== IPO11 (Importin-11) in Bos taurus ==

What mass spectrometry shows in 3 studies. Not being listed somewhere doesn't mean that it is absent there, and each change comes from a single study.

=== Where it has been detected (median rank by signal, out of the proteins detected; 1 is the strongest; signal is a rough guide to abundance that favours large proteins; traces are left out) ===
myoblasts: no. 2700 of 4800 (1 study)
arcuate nucleus: no. 2700 of 4300 (1 study)
kidney: no. 3200 of 5200 (1 study)